Title: Corticoliberin (Crh) in Mus musculus

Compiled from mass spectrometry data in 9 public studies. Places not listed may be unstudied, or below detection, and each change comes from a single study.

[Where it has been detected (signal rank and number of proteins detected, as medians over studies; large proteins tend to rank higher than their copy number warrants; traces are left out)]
• hypothalamus  no. 3500 of 6700 (4 studies, 110 to 3800)
• cerebellum  no. 3900 of 6000 (4 studies, 45 to 4500)

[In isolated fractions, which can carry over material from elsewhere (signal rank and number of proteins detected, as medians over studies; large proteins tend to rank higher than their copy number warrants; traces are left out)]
• brain, peptide fraction (molecular weight cut-off filtrate)  no. 130 of 630 (1 study)